IgH Ig heavy chain variable region in Homo sapiens

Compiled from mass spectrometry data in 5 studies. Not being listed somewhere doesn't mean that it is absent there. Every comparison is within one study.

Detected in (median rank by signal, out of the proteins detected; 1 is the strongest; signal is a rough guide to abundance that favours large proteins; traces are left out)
* thrombus [rank 130 of 2300 (1 study)]
* interventricular septum [rank 1700 of 5400 (1 study)]
* intervertebral disc [rank 930 of 1400 (1 study)]

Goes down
* surgically resected breast tissue from patients with triple-negative breast cancer; triple-negative breast tumor vs matched adjacent non-tumor tissue: 2.9-fold (n=9)

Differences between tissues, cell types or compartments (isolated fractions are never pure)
* Homo sapiens A549 cells; late vs early endosomes, infected without amphotericin B: 2.7-fold higher (n=3)